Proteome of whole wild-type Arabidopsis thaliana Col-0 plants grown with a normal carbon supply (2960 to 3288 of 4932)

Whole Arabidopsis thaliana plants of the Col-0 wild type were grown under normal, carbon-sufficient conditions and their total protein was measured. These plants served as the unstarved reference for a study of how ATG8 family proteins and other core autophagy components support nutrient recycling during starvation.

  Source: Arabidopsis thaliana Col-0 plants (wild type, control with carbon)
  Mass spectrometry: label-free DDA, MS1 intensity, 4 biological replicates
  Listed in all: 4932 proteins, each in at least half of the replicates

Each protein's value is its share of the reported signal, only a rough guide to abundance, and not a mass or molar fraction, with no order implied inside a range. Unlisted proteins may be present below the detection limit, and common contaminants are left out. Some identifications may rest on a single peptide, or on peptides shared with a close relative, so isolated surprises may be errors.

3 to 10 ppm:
  5FCL (5-formyltetrahydrofolate cyclo-ligase, mitochondrial)
  AAE17 (Probable acyl-activating enzyme 17, peroxisomal)
  AAE5 (Probable acyl-activating enzyme 5, peroxisomal)
  ABA2 (Xanthoxin dehydrogenase)
  ABCB28 (ABC transporter B family member 28)
  ABCF4 (ABC transporter F family member 4)
  AGD6 (Probable ADP-ribosylation factor GTPase-activating protein AGD6)
  AGD8 (Probable ADP-ribosylation factor GTPase-activating protein AGD8)
  AGO4 (Protein argonaute 4)
  AHA3 (ATPase 3, plasma membrane-type)
  AK2 (Aspartokinase 2, chloroplastic)
  AT1G03620.12
  At1g08110 (Lactoylglutathione lyase)
  At1g13690 ((thale cress) hypothetical protein)
  At1g15270 (Uncharacterized protein At1g15270)
  AT1G17210.1 (IAP-like protein 1, ARABIDOPSIS IAP-LIKE PROTEIN)
  At1g20050 (Probable 3-beta-hydroxysteroid-Delta(8),Delta(7)-isomerase)
  At1g20370 (F14O10.3 protein)
  At1g21400 (2-oxoisovalerate dehydrogenase subunit alpha 1, mitochondrial)
  At1g22800 (Putative methyltransferase At1g22800, mitochondrial)
  AT1G25260.1 (REDUCED POLLEN NUMBER 1, REDUCED POLLEN NUMBER)
  At1g30760 (Monolignol oxidoreductase AtBBE-like 13)
  At1g31160 (HISTIDINE TRIAD NUCLEOTIDE-BINDING 2)
  At1g33680 (KH domain-containing protein)
  AT1G34220.2
  At1g35420 (Carboxymethylenebutenolidase homolog)
  At1g41830 (SKU5-similar 6, SKU5 SIMILAR 6)
  At1g44820 (At1g44820)
  AT1G50260.2 (N-terminal-transmembrane-C2 domain type 5.1)
  At1g51560 (CREG-like beta-barrel domain-containing protein)
  AT1G51850.2 (stress induced factor 2)
  AT1G54090.1 (exocyst subunit exo70 family protein D2)
  At1g65270 (ER membrane protein complex subunit 10)
  At1g68300 ((thale cress) hypothetical protein)
  At1g73940 ((thale cress) hypothetical protein)
  At2g03780 (At2g03780)
  At2g04690 (Pyridoxamine 5'-phosphate oxidase family protein)
  At2g15320 (Leucine-rich repeat (LRR) family protein)
  At2g15860 (DUF7798 domain-containing protein)
  At2g16930 (50S ribosomal protein L27)
  At2g18330 (ATPase family AAA Domain-containing protein 3B1, SHOT1 Binding ATPase 3)
  At2g19680 (Copia-like retroelement pol polyprotein)
  At2g20020 (CRS2-associated factor 1, chloroplastic)
  At2g20060 (Large ribosomal subunit protein uL4m)
  AT2G32180.1 (plastid transcriptionally active 18)
  At2g34160 (Uncharacterized protein At2g34160)
  At2g37400 (Uncharacterized protein)
  AT2G40316.1
  At2g43610 (Endochitinase At2g43610)
  At2g44790 (Uclacyanin-2)
  AT2G47960.1
  At3g03100 (Probable NADH dehydrogenase [ubiquinone] 1 alpha subcomplex subunit 12)
  At3g03570 ((thale cress) hypothetical protein)
  At3g04830 (ER membrane protein complex subunit 2)
  At3g07090 (AT3G07090 protein)
  At3g07670 (Rubisco methyltransferase family protein)
  At3g07810 (Putative RNA-binding protein)
  At3g08947 (ARM repeat superfamily protein)
  At3g10405 (At3g10405)
  At3g12760 (Defective in cullin neddylation protein)
  At3g13560 (Glucan endo-1,3-beta-glucosidase 4)
  At3g15810 (Protein LURP-one-related 12)
  At3g18410 (NADH dehydrogenase [ubiquinone] 1 beta subcomplex subunit 10-B)
  At3g21300 (tRNA methyltransferase 2a)
  AT3G22950.2 (modified transport to the vacuole 8, ADP-ribosylation factor like 5, ADP-ribosylation factor C1)
  At3g22980 (Elongation factor-like 1)
  At3g27570 (AT3g27570/MMJ24_12)
  At3g45310 (Thiol protease aleurain-like)
  At3g48140 ((thale cress) hypothetical protein)
  At3g49140 (Uncharacterized protein At3g49140)
  At3g51330 (Eukaryotic aspartyl protease family protein)
  At3g51660 (MIF/D-DT-like 3)
  AT3G56430.1 (AtTim21-like 2)
  AT3G57220.1
  At3g58470 (Protein-lysine N-methyltransferase At3g58470)
  At3g58600 (Adaptin ear-binding coat-associated protein 1 NECAP-1)
  At4g03150 (Uncharacterized protein)
  At4g10050 (protein phosphatase methylesterase)
  At4g11175 (Translation initiation factor IF-1, chloroplastic)
  At4g13350 (NSP (nuclear shuttle protein)-interacting GTPase)
  At4g15545 (Uncharacterized protein At4g15545)
  At4g18260 (Cytochrome b561 domain-containing protein At4g18260)
  At4g18905 (Transducin/WD40 repeat-like superfamily protein)
  AT4G21445.1 (CHLORORESPIRATORY REDUCTION 9)
  AT4G22720.1
  At4g23050 (non-specific serine/threonine protein kinase)
  At4g24330 (At4g24330)
  At4g26310 (Elongation factor P (EF-P) family protein)
  At4g29590 (S-adenosyl-L-methionine-dependent methyltransferases superfamily protein)
  AT4G30480.2 (tetratricopeptide repeat 1)
  AT4G30720.1 (PIGMENT DEFECTIVE 327)
  At4g33400 (DEFECTIVE EMBRYO AND MERISTEMS 1)
  At4g37660 (AT4g37660/F19F18_150)
  AT4G38350.2 (Niemann-Pick disease type C1-2)
  At5g06660 (Calcium load-activated calcium channel)
  At5g14540 (AT5G14540 protein)
  At5g14790 (TOG domain-containing protein)
  At5g18420 (CCR4-NOT transcription complex subunit 11)
  At5g19050 (Uncharacterized protein)
  At5g22620 (Probable 2-carboxy-D-arabinitol-1-phosphatase)
  At5g24460 (Uncharacterized protein)
  At5g24710 (Transducin/WD40-2 Protien)
  At5g25070 (Neurofilament light protein)
  At5g25770 (Alpha/beta-Hydrolases superfamily protein)
  At5g26110 (non-specific serine/threonine protein kinase)
  At5g35170 (Adenylate kinase 5, chloroplastic)
  At5g35970 (AT5G35970 protein)
  At5g39080 (Uncharacterized protein)
  At5g40190 (RNA ligase/cyclic nucleotide phosphodiesterase family protein)
  AT5G42150.1
  At5g42770 ((thale cress) hypothetical protein)
  AT5G43400.1
  At5g44710 (Small ribosomal subunit protein mS33)
  At5g46420 (Uncharacterized protein At5g46420)
  At5g48840 (Pantoate--beta-alanine ligase)
  At5g49210 (AT5g49210/K21P3_8)
  At5g49980 (Transport inhibitor response 1-like protein)
  At5g52970 (Thylakoid lumenal 15.0 kDa protein 2, chloroplastic)
  At5g53620 (DUF7725 domain-containing protein)
  AT5G54760.3
  At5g55610 (Isopentenyl-diphosphate delta-isomerase)
  At5g57460 (TPLATE complex muniscin-like)
  At5g57700 (Sialidase domain-containing protein)
  At5g58090 (Glucan endo-1,3-beta-glucosidase 6)
  At5g60460 (Protein transport protein Sec61 subunit beta)
  At5g64400 ((thale cress) hypothetical protein)
  At5g64830 (Programmed cell death protein 2 C-terminal domain-containing protein)
  ATR2 (NADPH--cytochrome P450 reductase 2)
  AUG7 (AUGMIN subunit 7)
  BCB (Blue copper protein)
  BGAL6 (Beta-galactosidase 6)
  BGLU21 (Beta-glucosidase 21)
  BGLU46 (Beta-glucosidase 46)
  BIO3-BIO1 (Bifunctional dethiobiotin synthetase/7,8-diamino-pelargonic acid aminotransferase, mitochondrial)
  BOLA2 (Protein BOLA2)
  BSK7 (Serine/threonine-protein kinase BSK7)
  BUB3.1 (Mitotic checkpoint protein BUB3.1)
  BXL5 (Probable beta-D-xylosidase 5)
  CAND7 (Protein CANDIDATE G-PROTEIN COUPLED RECEPTOR 7)
  CBP20 (Nuclear cap-binding protein subunit 2)
  CCD4 (Probable carotenoid cleavage dioxygenase 4, chloroplastic)
  CCS (Copper chaperone for superoxide dismutase, chloroplastic/cytosolic)
  CDC48D (Cell division control protein 48 homolog D)
  CDC48E (Cell division control protein 48 homolog E)
  CER26 (Protein ECERIFERUM 26)
  CESA2 (Cellulose synthase A catalytic subunit 2 [UDP-forming])
  CHI3 (Probable chalcone--flavanone isomerase 3)
  CKS2 (Cyclin-dependent kinases regulatory subunit 2)
  CLPF (Clp protease adapter protein ClpF, chloroplastic)
  CM3 (Chorismate mutase 3, chloroplastic)
  COG3 (Conserved oligomeric Golgi complex subunit 3)
  COI1 (Coronatine-insensitive protein 1)
  CP12-2 (Calvin cycle protein CP12-2, chloroplastic)
  CPK9 (Calcium-dependent protein kinase 9)
  CPSF160 (Cleavage and polyadenylation specificity factor subunit 1)
  CSN8 (COP9 signalosome complex subunit 8)
  CTPA2 (Carboxyl-terminal-processing peptidase 2, chloroplastic)
  CWINV6 (Beta-fructofuranosidase, insoluble isoenzyme CWINV6)
  CXE13 (Probable carboxylesterase 13)
  CXE2 (Probable carboxylesterase 2)
  CYP26-2 (Peptidyl-prolyl cis-trans isomerase CYP26-2, chloroplastic)
  CYS3 (Cysteine proteinase inhibitor 3)
  CYS4 (Cysteine proteinase inhibitor 4)
  DBP (Remorin)
  DCI1 (Delta(3,5)-Delta(2,4)-dienoyl-CoA isomerase, peroxisomal)
  DHDPS1 (4-hydroxy-tetrahydrodipicolinate synthase 1, chloroplastic)
  DPL1 (Sphingosine-1-phosphate lyase)
  DRP3B (Dynamin-related protein 3B)
  DSK2B (Ubiquitin domain-containing protein DSK2b)
  ECA4 (Calcium-transporting ATPase 4, endoplasmic reticulum-type)
  ECI3 (Enoyl-CoA delta isomerase 3)
  EMB2761 (Threonine--tRNA ligase, chloroplastic/mitochondrial 2)
  EPSIN1 (Clathrin interactor EPSIN 1)
  FAAH (Fatty acid amide hydrolase)
  FAMT (Farnesoic acid carboxyl-O-methyltransferase)
  FHIT (Bifunctional bis(5'-adenosyl)-triphosphatase/adenylylsulfatase FHIT)
  FKGP (Bifunctional fucokinase/GDP-fucose pyrophosphorylase)
  FOX1 (Berberine bridge enzyme-like 3)
  FREE1 (Protein FREE1)
  FTSH10 (ATP-dependent zinc metalloprotease FTSH 10, mitochondrial)
  FUC1 (Alpha-L-fucosidase 1)
  GALAK (Galacturonokinase)
  GAT1 (Thioredoxin M3, chloroplastic)
  GEK1 (D-aminoacyl-tRNA deacylase)
  GER1 (GDP-L-fucose synthase 1)
  GGH1 (Gamma-glutamyl hydrolase 1)
  GGH3 (Probable gamma-glutamyl hydrolase 3)
  GLL23 (Inactive GDSL esterase/lipase-like protein 23)
  GLO5 (Glycolate oxidase 3)
  GLX2-4 (Probable hydroxyacylglutathione hydrolase 2, chloroplastic)
  GSTU24 (Glutathione S-transferase U24)
  HDA19 (Histone deacetylase 19)
  HMGB4 (High mobility group B protein 4)
  HP30-2 (Chloroplastic import inner membrane translocase subunit HP30-2)
  HSFA1A (Heat stress transcription factor A-1a)
  HY2 (Phytochromobilin:ferredoxin oxidoreductase, chloroplastic)
  ICL (Isocitrate lyase)
  IMPDH (Inosine-5'-monophosphate dehydrogenase 1)
  ISPD (2-C-methyl-D-erythritol 4-phosphate cytidylyltransferase, chloroplastic)
  ISPE (4-diphosphocytidyl-2-C-methyl-D-erythritol kinase, chloroplastic)
  JAL33 (Jacalin-related lectin 33)
  JAL35 (Jacalin-related lectin 35)
  JAL41 (Jacalin-related lectin 41)
  KIN14K (Kinesin-like protein KIN-14K)
  LACS6 (Long chain acyl-CoA synthetase 6, peroxisomal)
  LARP1C (La-related protein 1C)
  LCD (L-cysteine desulfhydrase)
  LCMT1 (Leucine carboxyl methyltransferase 1 homolog)
  LCY1 (Lycopene beta cyclase, chloroplastic)
  LHCA1 (Chlorophyll a-b binding protein 6, chloroplastic)
  LRR-RLK (Probable leucine-rich repeat receptor-like serine/threonine-protein kinase At3g14840)
  LSF1 (Phosphoglucan phosphatase LSF1, chloroplastic)
  LSMT-L ([Fructose-bisphosphate aldolase]-lysine N-methyltransferase, chloroplastic)
  LTPG6 (Non-specific lipid transfer protein GPI-anchored 6)
  MAPDA (N6-mAMP deaminase)
  MCM5 (DNA replication licensing factor MCM5)
  MIOX2 (Inositol oxygenase 2)
  MOCS2 (Molybdopterin synthase catalytic subunit)
  MSR1 (Protein MANNAN SYNTHESIS-RELATED 1)
  MSRB1 (Peptide methionine sulfoxide reductase B1, chloroplastic)
  NAA10 (N-terminal acetyltransferase A complex catalytic subunit NAA10)
  NCBP (Eukaryotic translation initiation factor NCBP)
  NCL (Sodium/calcium exchanger NCL)
  ND1 (NADH-ubiquinone oxidoreductase chain 1)
  ND2 (NADH-ubiquinone oxidoreductase chain 2)
  ND5 (NADH-ubiquinone oxidoreductase chain 5)
  NEET (CDGSH iron-sulfur domain-containing protein NEET)
  NFYB2 (Nuclear transcription factor Y subunit B-2)
  NIFU1 (NifU-like protein 1, chloroplastic)
  NRPB11 (DNA-directed RNA polymerases II, IV and V subunit 11)
  NUA (Nuclear-pore anchor)
  NUDT19 (Nudix hydrolase 19, chloroplastic)
  OEP24B (Outer envelope pore protein 24B, chloroplastic)
  OSM34 (Osmotin-like protein OSM34)
  OST3B (Probable dolichyl-diphosphooligosaccharide--protein glycosyltransferase subunit 3B)
  P2 (NADP-dependent alkenal double bond reductase P2)
  PAS2 (Very-long-chain (3R)-3-hydroxyacyl-CoA dehydratase PASTICCINO 2)
  PBC2 (Proteasome subunit beta type-3-B)
  PCAP2 (Plasma membrane-associated cation-binding protein 2)
  PCK2 (Phosphoenolpyruvate carboxykinase (ATP) 2)
  PCMP-H66 (Pentatricopeptide repeat-containing protein At2g15690, mitochondrial)
  PDF2.2 (Defensin-like protein 2)
  PER54 (Peroxidase 54)
  PFK6 (ATP-dependent 6-phosphofructokinase 6)
  PGR3 (Pentatricopeptide repeat-containing protein At4g31850, chloroplastic)
  PHB4 (Prohibitin-4, mitochondrial)
  PIP2-4 (Probable aquaporin PIP2-4)
  PIP2-6 (Probable aquaporin PIP2-6)
  PME17 (Probable pectinesterase/pectinesterase inhibitor 17)
  PME41 (Probable pectinesterase/pectinesterase inhibitor 41)
  PNM1 (Small ribosomal subunit protein mL104 (rPPR9))
  PORC (Protochlorophyllide reductase C, chloroplastic)
  PP16-2 (16 kDa phloem protein 2)
  PP2A1 (Protein PHLOEM PROTEIN 2-LIKE A1)
  PPC4-2 (Probable protein phosphatase 2C 21)
  PPL1 (PsbP-like protein 1, chloroplastic)
  PRDA1 (Protein PEP-RELATED DEVELOPMENT ARRESTED 1, chloroplastic)
  PSBR (Photosystem II 10 kDa polypeptide, chloroplastic)
  PSRP6 (Large ribosomal subunit protein cL38)
  PTST (Protein PTST homolog 3, chloroplastic)
  PUX4 (Plant UBX domain-containing protein 4)
  RABF1 (Ras-related protein RABF1)
  RANGAP2 (RAN GTPase-activating protein 2)
  RBCX2 (Chaperonin-like RbcX protein 2, chloroplastic)
  RBP47B (Polyadenylate-binding protein RBP47B)
  RBP47B' (Polyadenylate-binding protein RBP47B')
  REIL2 (Cytoplasmic 60S subunit biogenesis factor REI1 homolog 2)
  RER1B (Protein RER1B)
  RER3 (Protein RETICULATA-RELATED 3, chloroplastic)
  RH47 (DEAD-box ATP-dependent RNA helicase 47, mitochondrial)
  RIBA2 (Monofunctional riboflavin biosynthesis protein RIBA 2, chloroplastic)
  RIN1 (RuvB-like protein 1)
  RPL13AC (Large ribosomal subunit protein uL13x)
  RPL18A1 (Large ribosomal subunit protein eL20z)
  RPL2-N (Large ribosomal subunit protein uL2mz, N-terminal part)
  RPN8B (26S proteasome non-ATPase regulatory subunit 7 homolog B)
  rpoC1 (DNA-directed RNA polymerase subunit beta')
  RPS10A (Small ribosomal subunit protein eS10z)
  RPS7 (Small ribosomal subunit protein uS7m)
  RPS9M (Small ribosomal subunit protein uS9m)
  S-ACP-DES4 (Stearoyl-[acyl-carrier-protein] 9-desaturase 4, chloroplastic)
  SAE2 (SUMO-activating enzyme subunit 2)
  SBE3 (1,4-alpha-glucan-branching enzyme 3, chloroplastic/amyloplastic)
  SBT1.8 (Subtilisin-like protease SBT1.8)
  SBT4.12 (Subtilisin-like protease SBT4.12)
  SCE1 (SUMO-conjugating enzyme SCE1)
  SDF2 (Stromal cell-derived factor 2-like protein)
  SDR (Tropinone reductase homolog At2g29360)
  SEC23D (Protein transport protein SEC23 D)
  SGT1A (Protein SGT1 homolog A)
  SKD1 (Protein SUPPRESSOR OF K(+) TRANSPORT GROWTH DEFECT 1)
  SKIP15 (SKP1-interacting partner 15)
  SMD3A (Small nuclear ribonucleoprotein SmD3a)
  STL2P (SEC12-like protein 2)
  STR9 (Rhodanese-like domain-containing protein 9, chloroplastic)
  SUC1 (Sucrose transport protein SUC1)
  SYP43 (Syntaxin-43)
  TFCB (Tubulin-folding cofactor B)
  TGD2 (Protein TRIGALACTOSYLDIACYLGLYCEROL 2, chloroplastic)
  TIC20-II (Protein TIC 20-II, chloroplastic)
  TIM13 (Mitochondrial import inner membrane translocase subunit TIM13)
  TIM17-2 (Mitochondrial import inner membrane translocase subunit TIM17-2)
  TIM23-2 (Mitochondrial import inner membrane translocase subunit TIM23-2)
  TMN8 (Transmembrane 9 superfamily member 8)
  TOM5 (Mitochondrial import receptor subunit TOM5 homolog)
  TPK1 (Thiamine pyrophosphokinase 1)
  TPS02 (Putative inactive (E)-beta-ocimene synthase, chloroplastic)
  TPS10 (Probable alpha,alpha-trehalose-phosphate synthase [UDP-forming] 10)
  TRM112A (Multifunctional methyltransferase subunit TRM112 homolog A)
  TRX2 (Thioredoxin H2)
  TRX4 (Thioredoxin H4)
  TSO2 (Ribonucleoside-diphosphate reductase small chain C)
  TTG1 (Protein TRANSPARENT TESTA GLABRA 1)
  TUBA1 (Tubulin alpha-1 chain)
  UBC30 (Ubiquitin-conjugating enzyme E2 30)
  UBC4 (Ubiquitin-conjugating enzyme E2 4)
  UGT75B1 (UDP-glycosyltransferase 75B1)
  UGT85A1 (UDP-glycosyltransferase 85A1)
  UREG (Urease accessory protein G)
  VAMP711 (Vesicle-associated membrane protein 711)
  VHA-d2 (V-type proton ATPase subunit d2)
  VPS35A (Vacuolar protein sorting-associated protein 35A)
  VPS35C (Vacuolar protein sorting-associated protein 35C)
  VSR7 (Vacuolar-sorting receptor 7)
  WHY2 (Single-stranded DNA-binding protein WHY2, mitochondrial)
  XTH8 (Probable xyloglucan endotransglucosylase/hydrolase protein 8)
  XYN5 (Endo-1,4-beta-xylanase 5)
  Y14 (RNA-binding protein Y14)
  YIP4B (Protein YIP4b)